YNL108C – Uncharacterized protein YNL108C in Saccharomyces cerevisiae

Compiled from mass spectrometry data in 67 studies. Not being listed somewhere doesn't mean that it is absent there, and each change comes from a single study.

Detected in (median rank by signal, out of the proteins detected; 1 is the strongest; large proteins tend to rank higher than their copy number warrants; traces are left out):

* cultured cells — no. 1100 of 3300 (65 studies, middle half 870 to 1500)

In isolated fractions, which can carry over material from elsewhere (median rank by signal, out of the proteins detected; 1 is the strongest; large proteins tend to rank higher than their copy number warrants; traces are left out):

* cultured cells, soluble fraction — no. 600 of 2700 (1 study)
* cultured cells, cytosol — no. 700 of 2600 (1 study)

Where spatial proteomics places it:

* cytosol — yeast cells

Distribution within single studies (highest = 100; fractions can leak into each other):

* fractions of cultured cells: whole 100, carbonate-washed membranes 56, ER membranes, Rtn1 immunoisolation 45, crude membranes 32
* fractions of cultured cells: cytosol 100, 6,000 g pellet 19, 3,000 g pellet 19, 1,000 g pellet 19, down to 78,000 g pellet 3

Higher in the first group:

* 37 °C for 60 min vs 25 °C, Hsf1-depleted Msn2/4-deleted cells [Saccharomyces cerevisiae cells]: 5.3× (n=3)
* 42 °C for 30 min vs 25 °C, control strain [Saccharomyces cerevisiae anchor-away strain cells]: 9.1× (n=3)
* 42 °C for 30 min vs 25 °C, Hsf1-depleted Msn2/4-deleted cells [Saccharomyces cerevisiae anchor-away strain cells]: 8.9× (n=3)

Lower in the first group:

* 42 °C for 30 min vs 25 °C [soluble fraction of Saccharomyces cerevisiae cultures]: 2.1× (n=6)
* 46 °C for 10 min vs 25 °C [soluble fraction of Saccharomyces cerevisiae cultures]: 41× (n=3)
* 46 °C for 30 min vs 25 °C [soluble fraction of Saccharomyces cerevisiae cultures]: 350× (n=3)
* nitrogen limitation (C/N 30) vs carbon limitation [Saccharomyces cerevisiae chemostat cultures at dilution rate 0.2 per hour]: 2.5× (n=2)
* nitrogen limitation (C/N 50) vs carbon limitation [Saccharomyces cerevisiae chemostat cultures at dilution rate 0.2 per hour]: 4.7× (n=2)
* nitrogen limitation (C/N 115) vs carbon limitation [Saccharomyces cerevisiae chemostat cultures at dilution rate 0.2 per hour]: 5.7× (n=2)
* Hsf1 depletion with Msn2/Msn4 deletion vs wild type, at 42 °C for 60 min [Saccharomyces cerevisiae cells]: 6× (n=3)
* 0.45 mM H2O2 (15 min) vs untreated, monosome fraction [sucrose gradient fractions of formaldehyde-crosslinked cytoplasmic extracts from Saccharomyces cerevisiae BY4741 cells]: 2.9× (n=4)
* 10 mM 3-AT (15 min) vs untreated, monosome fraction [sucrose gradient fractions of formaldehyde-crosslinked cytoplasmic extracts from Saccharomyces cerevisiae BY4741 cells]: 6.2× (n=4)
* 10 h vs 0 h in sporulation medium [diploid SK1 budding yeast cells]: 1.6× (n=3)
* ethanol vs glucose as carbon source, wild type [Saccharomyces cerevisiae cells]: 4.3× (n=4)
* oleate vs glucose as carbon source [whole cells of Saccharomyces cerevisiae strain BY4741]: 1.6× (n=4)